## d2hgdh, D-2-hydroxyglutarate dehydrogenase, mitochondrial in Danio rerio [A1L258]

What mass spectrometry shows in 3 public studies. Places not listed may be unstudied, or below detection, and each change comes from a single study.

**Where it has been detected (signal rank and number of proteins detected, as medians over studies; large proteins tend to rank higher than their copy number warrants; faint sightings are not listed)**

- ventricle | rank 1600 of 5000 (1 study)
- atrium | rank 1800 of 5300 (1 study)
- liver | rank 3100 of 5200 (1 study)
- PAC2 cells | rank 4200 of 6400 (1 study)